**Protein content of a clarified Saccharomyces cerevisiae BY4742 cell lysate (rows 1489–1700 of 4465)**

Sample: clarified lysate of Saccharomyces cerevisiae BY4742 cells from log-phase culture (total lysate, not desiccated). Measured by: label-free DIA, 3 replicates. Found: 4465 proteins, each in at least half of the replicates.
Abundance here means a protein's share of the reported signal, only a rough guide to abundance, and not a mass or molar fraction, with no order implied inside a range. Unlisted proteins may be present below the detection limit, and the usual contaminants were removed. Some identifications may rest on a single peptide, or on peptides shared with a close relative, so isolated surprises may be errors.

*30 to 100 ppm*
- ABD1, mRNA cap guanine-N(7) methyltransferase
- ABZ1, Aminodeoxychorismate synthase
- ACL4, Assembly chaperone of RPL4
- ADD66, Proteasome assembly chaperone 2
- ADH5, Alcohol dehydrogenase 5
- AIM21, Altered inheritance of mitochondria protein 21
- AKL1, Serine/threonine-protein kinase AKL1
- ALD2, Aldehyde dehydrogenase [NAD(P)+] 1
- ANP1, Mannan polymerase II complex ANP1 subunit
- APN1, Apurinic-apyrimidinic endonuclease 1
- APS1, AP-1 complex subunit sigma-1
- ATG21, Autophagy-related protein 21
- AVL9, Late secretory pathway protein AVL9
- BIM1, Protein BIM1
- BNA3, Probable kynurenine--oxoglutarate transaminase BNA3
- BNA5, Kynureninase
- BOI2, BEM1-interacting protein 2
- BPT1, Bile pigment transporter 1
- BRO1, Vacuolar-sorting protein BRO1
- BUD21, U3 small nucleolar RNA-associated protein 16
- BUD27, Bud site selection protein 27
- BZZ1, Protein BZZ1
- CCC2, Copper-transporting ATPase
- CDC24, Cell division control protein 24
- CHD1, Chromo domain-containing protein 1
- CIR1, Probable electron transfer flavoprotein subunit beta
- CKI1, Choline kinase
- CLP1, mRNA cleavage and polyadenylation factor CLP1
- CMS1, Protein CMS1
- COX4, Cytochrome c oxidase subunit 4, mitochondrial
- CPR7, Peptidyl-prolyl cis-trans isomerase CYP7
- CYM1, Presequence protease, mitochondrial
- DAS1, F-box protein DAS1
- DBF2, Cell cycle protein kinase DBF2
- DBP7, ATP-dependent RNA helicase DBP7
- DCD1, Deoxycytidylate deaminase
- DCP2, m7GpppN-mRNA hydrolase
- DDI1, DNA damage-inducible protein 1
- DIG1, Down-regulator of invasive growth 1
- DIP2, U3 small nucleolar RNA-associated protein 12
- DOP1, Protein DOP1
- DPH1, 2-(3-amino-3-carboxypropyl)histidine synthase subunit 1
- DRE2, Fe-S cluster assembly protein DRE2
- DYN1, Dynein heavy chain, cytoplasmic
- EAF1, Chromatin modification-related protein EAF1
- ECM14, Inactive metallocarboxypeptidase ECM14
- ECM15, UPF0045 protein ECM15
- ECM32, Putative ATP-dependent RNA helicase ECM32
- EFM1, Protein-lysine N-methyltransferase EFM1
- EHD3, Small ribosomal subunit protein mS47
- ENA1, Sodium/potassium exporting P-type ATPase 1
- ENT1, Epsin-1
- ENT5, Epsin-5
- ERG26, Sterol-4-alpha-carboxylate 3-dehydrogenase ERG26, decarboxylating
- ERG27, 3-keto-steroid reductase ERG27
- ERP2, Protein ERP2
- ERV46, ER-derived vesicles protein ERV46
- FAA3, Long-chain-fatty-acid--CoA ligase 3
- FOL2, GTP cyclohydrolase 1
- FSH3, Family of serine hydrolases 3
- FUS3, Mitogen-activated protein kinase FUS3
- GCV3, Glycine cleavage system H protein, mitochondrial
- GIP3, GLC7-interacting protein 3
- GLO1, Glyoxalase I
- GON7, EKC/KEOPS complex subunit GON7
- GOS1, Golgi SNAP receptor complex member 1
- GPH1, Glycogen phosphorylase
- GPN2, GPN-loop GTPase 2
- HAT2, Histone acetyltransferase type B subunit 2
- HIF1, HAT1-interacting factor 1
- HOR7, Protein HOR7
- IGO1, mRNA stability protein IGO1
- IKI1, Elongator complex protein 5
- IMP3, U3 small nucleolar ribonucleoprotein protein IMP3
- INM2, Inositol monophosphatase 2
- IRC22, Increased recombination centers protein 22
- KAE1, tRNA N6-adenosine threonylcarbamoyltransferase
- KEX1, Pheromone-processing carboxypeptidase KEX1
- KTR3, Probable mannosyltransferase KTR3
- LRP1, Exosome complex protein LRP1
- MAD2, Mitotic spindle checkpoint component MAD2
- MAM33, Mitochondrial acidic protein MAM33
- MCM6, DNA replication licensing factor MCM6
- MDG1, Signal transduction protein MDG1
- MDM10, Mitochondrial distribution and morphology protein 10
- MEX67, mRNA export factor MEX67
- MIR1, Mitochondrial phosphate carrier protein
- MNN4, Mannosyltransferase regulator 4
- MRP7, Large ribosomal subunit protein bL27m
- MTR10, mRNA transport regulator MTR10
- MVB12, Multivesicular body sorting factor 12
- MXR1, Peptide methionine sulfoxide reductase
- MYO1, Myosin-1
- NDC80, Kinetochore protein NDC80
- NIC96, Nucleoporin NIC96
- NOC3, Nucleolar complex-associated protein 3
- NOP8, 60S ribosome subunit biogenesis protein NOP8
- NPL4, Nuclear protein localization protein 4
- NUP159, Nucleoporin NUP159
- NUP57, Nucleoporin NUP57
- NUP60, Nucleoporin NUP60
- NUR1, Nuclear rim protein 1
- NUT1, Mediator of RNA polymerase II transcription subunit 5
- OPY1, Pleckstrin homology domain protein OPY1
- OSH2, Oxysterol-binding protein homolog 2
- PAM1, Protein PAM1
- PAN3, PAN2-PAN3 deadenylation complex subunit PAN3
- PBA1, Proteasome chaperone 1
- PBY1, Probable tubulin--tyrosine ligase PBY1
- PEP1, Vacuolar protein sorting/targeting protein VPS10
- PHB1, Prohibitin-1
- PIS1, CDP-diacylglycerol--inositol 3-phosphatidyltransferase
- PKC1, Protein kinase C-like 1
- POL1, DNA polymerase alpha catalytic subunit A
- PPH22, Serine/threonine-protein phosphatase PP2A-2 catalytic subunit
- PSK2, Serine/threonine-protein kinase PSK2
- PTM1, Membrane protein PTM1
- PUF4, Pumilio homology domain family member 4
- RAS1, Ras-like protein 1
- RCN2, Regulator of calcineurin 2
- RDH54, DNA repair and recombination protein RDH54
- RER1, Protein RER1
- REX2, Oligoribonuclease, mitochondrial
- RFC5, Replication factor C subunit 5
- RIO1, Serine/threonine-protein kinase RIO1
- RMT2, Protein arginine N-methyltransferase 2
- RNT1, Ribonuclease 3
- RPB10, DNA-directed RNA polymerases I, II, and III subunit RPABC5
- RPC53, DNA-directed RNA polymerase III subunit RPC4
- RPN14, 26S proteasome regulatory subunit RPN14
- RPP1, Ribonuclease P/MRP protein subunit RPP1
- RRP36, rRNA biogenesis protein RRP36
- RSC6, Chromatin structure-remodeling complex protein RSC6
- RSM19, Small ribosomal subunit protein uS19m
- RSM7, Small ribosomal subunit protein uS7m
- RUP1, UBA domain-containing protein RUP1
- SEC2, Rab guanine nucleotide exchange factor SEC2
- SEC3, Exocyst complex component SEC3
- SEC61, Protein transport protein SEC61
- SEC72, Translocation protein SEC72
- SEC9, Protein transport protein SEC9
- SER3, D-3-phosphoglycerate dehydrogenase 1
- SET1, Histone-lysine N-methyltransferase, H3 lysine-4 specific
- SFB2, SED5-binding protein 2
- SFH1, Chromatin structure-remodeling complex subunit SFH1
- SFI1, Protein SFI1
- SGD1, Suppressor of glycerol defect protein 1
- SGM1, Protein SGM1
- SGN1, RNA-binding protein SGN1
- SLA1, Actin cytoskeleton-regulatory complex protein SLA1
- SLF1, Protein SLF1
- SLH1, RQC trigger complex helicase SLH1
- SMC1, Structural maintenance of chromosomes protein 1
- SML1, Ribonucleotide reductase inhibitor protein SML1
- SNF6, Transcription regulatory protein SNF6
- SNU114, Pre-mRNA-splicing factor SNU114
- SNX3, Sorting nexin-3
- SPC34, DASH complex subunit SPC34
- SPT8, SAGA complex subunit SPT8
- SSH1, Sec sixty-one protein homolog
- SSQ1, Iron-sulfur cluster biogenesis chaperone, mitochondrial
- STU2, Protein STU2
- SUA5, Threonylcarbamoyl-AMP synthase
- SWA2, Auxilin-like clathrin uncoating factor SWA2
- SWI6, Regulatory protein SWI6
- SYO1, Synchronized import protein 1
- TAF10, SAGA complex/transcription factor TFIID complex subunit TAF10
- TAF6, SAGA complex/transcription factor TFIID complex subunit TAF6
- THI80, Thiamine pyrophosphokinase
- THP2, THO complex subunit THP2
- TOM71, Protein TOM71
- TRL1, tRNA ligase
- TRM11, tRNA (guanine(10)-N(2))-methyltransferase
- TRM2, tRNA (uracil(54)-C(5))-methyltransferase
- TRM3, tRNA (guanosine(18)-2'-O)-methyltransferase
- TSR3, 18S rRNA aminocarboxypropyltransferase
- TY1B-H, Transposon Ty1-H Gag-Pol polyprotein
- TYW3, tRNA wybutosine-synthesizing protein 3
- UBP13, Ubiquitin carboxyl-terminal hydrolase 13
- UBP15, Ubiquitin carboxyl-terminal hydrolase 15
- UBX4, UBX domain-containing protein 4
- UFD2, E4 ubiquitin-protein ligase UFD2
- UME1, Transcriptional regulatory protein UME1
- UTP30, Ribosome biogenesis protein UTP30
- VOA1, V0 assembly protein 1
- VPS17, Vacuolar protein sorting-associated protein 17
- VPS5, Vacuolar protein sorting-associated protein 5
- VTI1, t-SNARE VTI1
- WHI2, Growth regulation protein
- WHI3, Protein WHI3
- WWM1, WW domain-containing protein WWM1
- YBR056W, Uncharacterized glycosyl hydrolase YBR056W
- YBR137W, UPF0303 protein YBR137W
- YCH1, CDC25-like phosphatase YCH1
- YCK1, Casein kinase I homolog 1
- YCK3, Casein kinase I homolog 3
- YDL085C-A, SERF-like protein YDL085C-A
- YDR061W, Uncharacterized ABC transporter ATP-binding protein YDR061W
- YFH1, Frataxin homolog, mitochondrial
- YFR018C, Uncharacterized protein YFR018C
- YGK1, 5'-deoxynucleotidase YGK1
- YHI9, Uncharacterized isomerase YHI9
- YIR035C, Uncharacterized oxidoreductase YIR035C
- YKL069W, Free methionine-R-sulfoxide reductase
- YLR225C, Uncharacterized SVF1-like protein YLR225C
- YML131W, Uncharacterized membrane protein YML131W
- YMR130W, Uncharacterized protein YMR130W
- YMR295C, Uncharacterized protein YMR295C
- YNR021W, UPF0674 endoplasmic reticulum membrane protein YNR021W
- YPK1, Serine/threonine-protein kinase YPK1
- YPL245W, Uncharacterized protein YPL245W
- ZNG1, Zinc-regulated GTPase metalloprotein activator 1